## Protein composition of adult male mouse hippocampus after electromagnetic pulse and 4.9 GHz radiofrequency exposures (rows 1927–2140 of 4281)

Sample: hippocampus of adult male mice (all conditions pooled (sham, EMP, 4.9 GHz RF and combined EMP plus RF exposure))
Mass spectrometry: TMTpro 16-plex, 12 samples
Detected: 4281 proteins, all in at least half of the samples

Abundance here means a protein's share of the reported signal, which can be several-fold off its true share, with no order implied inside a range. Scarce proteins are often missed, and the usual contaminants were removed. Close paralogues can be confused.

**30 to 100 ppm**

| gene | protein |
| --- | --- |
| Abcb7 | Iron-sulfur clusters transporter ABCB7, mitochondrial |
| Abhd6 | Monoacylglycerol lipase ABHD6 |
| Acaa1a | 3-ketoacyl-CoA thiolase A, peroxisomal |
| Acbd3 | Golgi resident protein GCP60 |
| Acp1 | Low molecular weight phosphotyrosine protein phosphatase |
| Acsf3 | Malonate--CoA ligase ACSF3, mitochondrial |
| Acsl3 | Fatty acid CoA ligase Acsl3 |
| Acyp2 | Acylphosphatase-2 |
| Ado | 2-aminoethanethiol dioxygenase |
| Akr1b7 | Aldo-keto reductase family 1 member B7 |
| Aldh18a1 | Delta-1-pyrroline-5-carboxylate synthase |
| Ank1 | Ankyrin-1 |
| Ap3s1 | AP-3 complex subunit sigma-1 |
| Apc | Adenomatous polyposis coli protein |
| Arhgap23 | Rho GTPase-activating protein 23 |
| Arhgap26 | Rho GTPase-activating protein 26 |
| Arhgap5 | Rho GTPase-activating protein 5 |
| Arl3 | ADP-ribosylation factor-like protein 3 |
| Armc10 | Armadillo repeat-containing protein 10 |
| Armc8 | Armadillo repeat-containing protein 8 |
| Arvcf | Splicing regulator ARVCF |
| Atg5 | Autophagy protein 5 |
| Atox1 | Copper transport protein ATOX1 |
| Atp2c1 | Calcium-transporting ATPase type 2C member 1 |
| Atp6ap1 | V-type proton ATPase subunit S1 |
| Bag5 | BAG family molecular chaperone regulator 5 |
| Birc6 | Dual E2 ubiquitin-conjugating enzyme/E3 ubiquitin-protein ligase BIRC6 |
| Brinp1 | BMP/retinoic acid-inducible neural-specific protein 1 |
| Bzw2 | eIF5-mimic protein 1 |
| C2cd5 | C2 domain-containing protein 5 |
| Ca4 | Carbonic anhydrase 4 |
| Camsap1 | Calmodulin-regulated spectrin-associated protein 1 |
| Camsap3 | Calmodulin-regulated spectrin-associated protein 3 |
| Carm1 | Histone-arginine methyltransferase CARM1 |
| Carmil2 | Capping protein, Arp2/3 and myosin-I linker protein 2 |
| Ccdc124 | Coiled-coil domain-containing protein 124 |
| Ccdc47 | PAT complex subunit CCDC47 |
| Ccdc93 | Coiled-coil domain-containing protein 93 |
| Ccny | Cyclin-Y |
| Cdk14 | Cyclin-dependent kinase 14 |
| Cdkl5 | Cyclin-dependent kinase-like 5 |
| Cetn2 | Centrin-2 |
| Chmp7 | Charged multivesicular body protein 7 |
| Chn1 | N-chimaerin |
| Clec16a | Protein CLEC16A |
| Cluh | Clustered mitochondria protein homolog |
| Cops5 | COP9 signalosome complex subunit 5 |
| Cops8 | COP9 signalosome complex subunit 8 |
| Coq8a | Atypical kinase COQ8A, mitochondrial |
| Cryl1 | Lambda-crystallin homolog |
| Csnk1e | Casein kinase I isoform epsilon |
| Ctnna1 | Catenin alpha-1 |
| Cyb5r1 | NADH-cytochrome b5 reductase 1 |
| Cyld | Ubiquitin carboxyl-terminal hydrolase CYLD |
| Cyp46a1 | Cholesterol 24-hydroxylase |
| Dcc | Netrin receptor DCC |
| Ddi2 | Protein DDI1 homolog 2 |
| Decr1 | 2,4-dienoyl-CoA reductase [(3E)-enoyl-CoA-producing], mitochondrial |
| Denr | Density-regulated protein |
| Dgke | Diacylglycerol kinase epsilon |
| Dgki | Diacylglycerol kinase iota |
| Dgkq | Diacylglycerol kinase theta |
| Dhrs4 | Dehydrogenase/reductase SDR family member 4 |
| Dip2b | Disco-interacting protein 2 homolog B |
| Dis3l2 | DIS3-like exonuclease 2 |
| Dmd | Dystrophin |
| Dnajb11 | DnaJ homolog subfamily B member 11 |
| Dnajc3 | DnaJ homolog subfamily C member 3 |
| Dnajc8 | DnaJ homolog subfamily C member 8 |
| Dnm2 | Dynamin-2 |
| Dync1i1 | Cytoplasmic dynein 1 intermediate chain 1 |
| Ecpas | Proteasome adapter and scaffold protein ECM29 |
| Eefsec | Selenocysteine-specific elongation factor |
| Efl1 | Elongation factor-like GTPase 1 |
| Emc1 | ER membrane protein complex subunit 1 |
| Emc7 | Endoplasmic reticulum membrane protein complex subunit 7 |
| Epn2 | Epsin-2 |
| Faf2 | FAS-associated factor 2 |
| Fahd1 | Oxaloacetate tautomerase FAHD1, mitochondrial |
| Fkbp8 | Peptidyl-prolyl cis-trans isomerase FKBP8 |
| Flnb | Filamin-B |
| Fnbp1 | Formin-binding protein 1 |
| Gabarapl1 | Gamma-aminobutyric acid receptor-associated protein-like 1 |
| Gas7 | Growth arrest-specific protein 7 |
| Gipc1 | PDZ domain-containing protein GIPC1 |
| Gls2 | Glutaminase liver isoform, mitochondrial |
| Gnai1 | Guanine nucleotide-binding protein G(i) subunit alpha-1 |
| Gng13 | Guanine nucleotide-binding protein G(I)/G(S)/G(O) subunit gamma-13 |
| Grik2 | Glutamate receptor ionotropic, kainate 2 |
| Gtf2i | General transcription factor II-I |
| H2ac20 | Histone H2A type 2-C |
| Hibadh | 3-hydroxyisobutyrate dehydrogenase, mitochondrial |
| Hint3 | Adenosine 5'-monophosphoramidase HINT3 |
| Hsd17b11 | Estradiol 17-beta-dehydrogenase 11 |
| Isoc1 | Isochorismatase domain-containing protein 1 |
| Itgb1 | Integrin beta-1 |
| Jam3 | Junctional adhesion molecule C |
| Kcna4 | Potassium voltage-gated channel subfamily A member 4 |
| Kcnd2 | A-type voltage-gated potassium channel KCND2 |
| Lamb2 | Laminin subunit beta-2 |
| Lman1 | Protein ERGIC-53 |
| Lmtk3 | Serine/threonine-protein kinase LMTK3 |
| Lrrc8a | Volume-regulated anion channel subunit LRRC8A |
| Lypla1 | Acyl-protein thioesterase 1 |
| Mapk8 | Mitogen-activated protein kinase 8 |
| Metap1 | Methionine aminopeptidase 1 |
| Mobp | Myelin-associated oligodendrocyte basic protein |
| Mon2 | Protein MON2 homolog |
| Mpc2 | Mitochondrial pyruvate carrier 2 |
| Mrps7 | Small ribosomal subunit protein uS7m |
| Mtmr3 | Phosphatidylinositol-3,5-bisphosphate 3-phosphatase MTMR3 |
| Ndel1 | Nuclear distribution protein nudE-like 1 |
| Ndufaf5 | Arginine-hydroxylase NDUFAF5, mitochondrial |
| Nit2 | Omega-amidase NIT2 |
| Nln | Neurolysin, mitochondrial |
| Nrdc | Nardilysin |
| Ociad1 | OCIA domain-containing protein 1 |
| Osbpl1a | Oxysterol-binding protein-related protein 1 |
| Pabpn1 | Polyadenylate-binding protein 2 |
| Pank4 | 4'-phosphopantetheine phosphatase |
| Pdap1 | 28 kDa heat- and acid-stable phosphoprotein |
| Pds5b | Sister chromatid cohesion protein PDS5 homolog B |
| Pex5l | PEX5-related protein |
| Picalm | Phosphatidylinositol-binding clathrin assembly protein |
| Pik3r2 | Phosphatidylinositol 3-kinase regulatory subunit beta |
| Pkp4 | Plakophilin-4 |
| Ppp6r2 | Serine/threonine-protein phosphatase 6 regulatory subunit 2 |
| Ppt1 | Palmitoyl-protein thioesterase 1 |
| Prpsap2 | Phosphoribosyl pyrophosphate synthase-associated protein 2 |
| Psma2 | Proteasome subunit alpha type-2 |
| Psmb1 | Proteasome subunit beta type-1 |
| Psmd5 | 26S proteasome non-ATPase regulatory subunit 5 |
| Psmd7 | 26S proteasome non-ATPase regulatory subunit 7 |
| Psme3 | Proteasome activator complex subunit 3 |
| Ptgr2 | Prostaglandin reductase 2 |
| Ptpra | Receptor-type tyrosine-protein phosphatase alpha |
| Pts | 6-pyruvoyl tetrahydrobiopterin synthase |
| Puf60 | Poly(U)-binding-splicing factor PUF60 |
| Qars1 | Glutamine--tRNA ligase |
| Rab11fip2 | Rab11 family-interacting protein 2 |
| Rab11fip5 | Rab11 family-interacting protein 5 |
| Rab39b | Ras-related protein Rab-39B |
| Rab5a | Ras-related protein Rab-5A |
| Rab5b | Ras-related protein Rab-5B |
| Rab6b | Ras-related protein Rab-6B |
| Rab9a | Ras-related protein Rab-9A |
| Rad23a | UV excision repair protein RAD23 homolog A |
| Ralbp1 | RalA-binding protein 1 |
| Rbfox2 | RNA binding protein fox-1 homolog 2 |
| Rbm25 | RNA-binding protein 25 |
| Reps1 | RalBP1-associated Eps domain-containing protein 1 |
| Rgs6 | Regulator of G-protein signaling 6 |
| Rhot2 | Mitochondrial Rho GTPase 2 |
| Rnf14 | E3 ubiquitin-protein ligase RNF14 |
| Robo2 | Roundabout homolog 2 |
| Rpl27a | Large ribosomal subunit protein uL15 |
| Rpl28 | Large ribosomal subunit protein eL28 |
| Rpl36 | Large ribosomal subunit protein eL36 |
| Rpl7 | Large ribosomal subunit protein uL30 |
| Rpl7a | Large ribosomal subunit protein eL8 |
| Rps17 | Small ribosomal subunit protein eS17 |
| Rsu1 | Ras suppressor protein 1 |
| Scrn3 | Secernin-3 |
| Scyl2 | SCY1-like protein 2 |
| Sec61a1 | Protein transport protein Sec61 subunit alpha isoform 1 |
| Serpinb1a | Leukocyte elastase inhibitor A |
| Sh3bgrl | Adapter Sh3bgrl |
| Sh3bgrl2 | SH3 domain-binding glutamic acid-rich-like protein 2 |
| Shroom2 | Protein Shroom2 |
| Slc25a18 | Mitochondrial glutamate carrier 2 |
| Slc27a1 | Long-chain fatty acid transport protein 1 |
| Slc27a4 | Long-chain fatty acid transport protein 4 |
| Slc44a2 | Choline transporter-like protein 2 |
| Smarca4 | SWI/SNF-related matrix-associated actin-dependent regulator of chromatin subfamily A member 4 |
| Smarca5 | SWI/SNF-related matrix-associated actin-dependent regulator of chromatin subfamily A member 5 |
| Snrpb2 | U2 small nuclear ribonucleoprotein B'' |
| Sparcl1 | SPARC-like protein 1 |
| Stam | Signal transducing adapter molecule 1 |
| Stoml2 | Stomatin-like protein 2, mitochondrial |
| Stx12 | Syntaxin-12 |
| Sult4a1 | Sulfotransferase 4A1 |
| Tacc1 | Transforming acidic coiled-coil-containing protein 1 |
| Thsd7a | Thrombospondin type-1 domain-containing protein 7A |
| Timm10 | Mitochondrial import inner membrane translocase subunit Tim10 |
| Tm9sf2 | Transmembrane 9 superfamily member 2 |
| Tmed10 | Transmembrane emp24 domain-containing protein 10 |
| Tmx1 | Thioredoxin-related transmembrane protein 1 |
| Tmx3 | Protein disulfide-isomerase TMX3 |
| Tpm2 | Tropomyosin beta chain |
| Traf3 | TNF receptor-associated factor 3 |
| Trappc10 | Trafficking protein particle complex subunit 10 |
| Tspan7 | Tetraspanin-7 |
| Ttll12 | Tubulin--tyrosine ligase-like protein 12 |
| Ube2i | SUMO-conjugating enzyme UBC9 |
| Uchl5 | Ubiquitin carboxyl-terminal hydrolase isozyme L5 |
| Ufd1 | Ubiquitin recognition factor in ER-associated degradation protein 1 |
| Urod | Uroporphyrinogen decarboxylase |
| Usp11 | Ubiquitin carboxyl-terminal hydrolase 11 |
| Usp4 | Ubiquitin carboxyl-terminal hydrolase 4 |
| Vac14 | Protein VAC14 homolog |
| Vps26a | Vacuolar protein sorting-associated protein 26A |
| Vps28 | Vacuolar protein sorting-associated protein 28 homolog |
| Vps33a | Vacuolar protein sorting-associated protein 33A |
| Vps4b | Vacuolar protein sorting-associated protein 4B |
| Wasf3 | Actin-binding protein WASF3 |
| Washc2 | WASH complex subunit 2 |
| Washc5 | WASH complex subunit 5 |
| Wdr45 | WD repeat domain phosphoinositide-interacting protein 4 |
| Wdr45b | WD repeat domain phosphoinositide-interacting protein 3 |
| Wdr77 | Methylosome protein WDR77 |
| Ythdc2 | 3'-5' RNA helicase YTHDC2 |
| Zdhhc17 | Palmitoyltransferase ZDHHC17 |
| Zfr | Zinc finger RNA-binding protein |
| Zfyve1 | Zinc finger FYVE domain-containing protein 1 |